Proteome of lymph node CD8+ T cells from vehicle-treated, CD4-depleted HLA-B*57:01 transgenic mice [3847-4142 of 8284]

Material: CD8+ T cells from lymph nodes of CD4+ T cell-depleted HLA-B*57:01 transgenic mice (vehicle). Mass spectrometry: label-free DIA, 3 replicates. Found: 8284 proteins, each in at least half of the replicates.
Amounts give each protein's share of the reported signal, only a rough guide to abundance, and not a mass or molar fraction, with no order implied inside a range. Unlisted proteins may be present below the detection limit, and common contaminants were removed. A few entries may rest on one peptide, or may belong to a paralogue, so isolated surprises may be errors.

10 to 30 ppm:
Abhd10
Abr
Acsf3
Acsl1
Actr8
Aftph
Aida
Aif1
Akt1s1
Alg12
Alg3
Alg9
Anapc7
Angel2
Ankmy2
Ap3m2
Ap3s1
Arid4a
Atxn7l3b
B4galt1
B4gat1
Borcs5
Borcs7
Bsg
Bst2
Btla
Cactin
Cant1
Casc3
Ccdc6
Ccny
Cd28
Cd38
Cdk19
Cdk2
Cdkn2c
Cdpf1
Cfap418
Chd7
Chmp2a
Clns1a
Clptm1l
Cnot7
Cnpy3
Coa7
Commd4
Cops7b
Coq8a
Cox14
Crtc1
Cryzl1
Cwc25
Cwf19l2
Czib
Dars2
Dcaf5
Dcp1a
Dctpp1
Ddrgk1
Dgcr8
Dhrs7b
Dhx34
Diaph2
Dnajc15
Dnlz
Dusp23
Dut
Dvl2
Ehmt1
Eif2b4
Elk3
Elof1
Emc6
Enoph1
Entpd5
Epn1
Ercc4
Ergic2
Exoc1
Fam107b
Far1
Fbxl17
Fiz1
Fra10ac1
Gcc1
Gid4
Gigyf1
Gins1
Gm12250
Gnpat
Gosr1
Gpaa1
Gpatch1
Gphn
Gpr68
Gramd1a
Grap
Gtf2e1
Haus5
Hdac7
Hdhd2
Hid1
Hide1
Hint3
Hip1r
Hps5
Icmt
Il1rap
Ints4
Ints8
Ipo11
Itgam
Itprip
Ivns1abp
Kat2a
Kbtbd4
Kctd12
Kdm5a
Kifc1
Klhl36
Kmt2b
Las1l
Ldah
Lemd2
Lgals3
Lipt2
Ltn1
Lyn
Mad2l1bp
Mapkapk2
Marchf5
Mbd3
Mccc2
Mcl1
Mcm3ap
Mcu
Meaf6
Med10
Mfge8
Mfsd10
Mlycd
Mocs3
Mrpl14
Mrpl20
Mrpl50
Mrpl54
Mrps26
Msh3
Mtmr1
Mtmr9
Naa10
Nanp
Nedd1
Nedd4
Nfatc3
Nfrkb
Ngdn
Nln
Nlrc5
Nlrx1
Noa1
Noc3l
Nom1
Nsd3
Oas1a
Odr4
Ofd1
Osbpl5
Oxa1l
Oxnad1
Pan2
Parg
Parp14
Pars2
Pcm1
Pde6d
Pgghg
Pgp
Phax
Phc2
Pi4k2a
Pi4kb
Pigu
Pih1d1
Pik3c3
Pim2
Plcg2
Plpp6
Pofut2
Poglut1
Polg2
Ppp1r21
Ppp3cc
Prkaca
Prkag2
Prkd3
Prkdc
Prpf39
Psme3ip1
Pus3
Ester hydrolase C11orf54 homolog (Q91V76)
Rab24
Rai1
Ralbp1
Ralgapa1
Ranbp9
Rbm33
Rbpj
Rcbtb2
Rere
Rheb
Rimoc1
Rmnd1
Rpp40
Rsrc1
Rwdd1
Scfd2
Scrib
Scyl3
Sdr39u1
Sema4b
Senp5
Sirt2
Slc35e1
Slc7a6os
Smg1
Smpd2
Smpdl3a
Sntb2
Spart
Spg7
Sptlc2
Sra1
Srf
Stard5
Stn1
Stub1
Stx5
Svbp
Syne2
Sypl1
Tada1
Taf1
Taf5l
Taf6l
Tbc1d2b
Tbl2
Tceanc2
Tgm2
Thap12
Thumpd2
Timmdc1
Tk2
Tmco4
Tmem192
Tnks1bp1
Tnpo2
Tomm22
Top3b
Tpsb2
Traf3ip2
Trappc11
Trip13
Trmt11
Trmu
Tsen34
Ttc14
Ttc5
Tubgcp4
Ubap2
Ube2g1
Ube4a
Ufsp2
Uhrf1
Usp25
Utp3
Vps13c
Vps52
Washc2
Wbp4
Wdr70
Wrap73
Xpo6
Ypel5
Ythdf1
Zc3h13
Zcchc17
Zfp292
Zfpl1
Znf24
Znf330
Znf524
Znf598
Znf668
Znf687
Znfx1